Title: Thiamine diphosphokinase (thiN) in Clostridioides difficile [Q182R4]

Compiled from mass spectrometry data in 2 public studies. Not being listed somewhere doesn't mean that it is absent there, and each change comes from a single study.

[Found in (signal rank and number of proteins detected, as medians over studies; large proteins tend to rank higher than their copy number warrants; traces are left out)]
- cultured cells (Clostridioides difficile with Agathobacter rectalis): no. 940 of 1700 (1 study)
- cultured cells: no. 990 of 1600 (1 study)

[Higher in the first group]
- co-culture with Agathobacter rectalis vs mono-culture — Clostridioides difficile 630 grown anaerobically in mGAM medium — 1.9x (n=4)